# dTTP/UTP pyrophosphatase (SPAC3G6.03c), Schizosaccharomyces pombe

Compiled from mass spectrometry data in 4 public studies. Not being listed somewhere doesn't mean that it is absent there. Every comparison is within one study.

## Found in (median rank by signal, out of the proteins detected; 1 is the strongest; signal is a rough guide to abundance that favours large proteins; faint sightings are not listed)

• cultured cells	no. 1200 of 2400 (3 studies, 1000 to 1500)

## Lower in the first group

• Schizosaccharomyces pombe whole-cell lysates | phosphate-free medium for 12 h vs before starvation | 1.5-fold
• Schizosaccharomyces pombe whole-cell lysates | phosphate-free medium for 24 h vs before starvation | 1.5-fold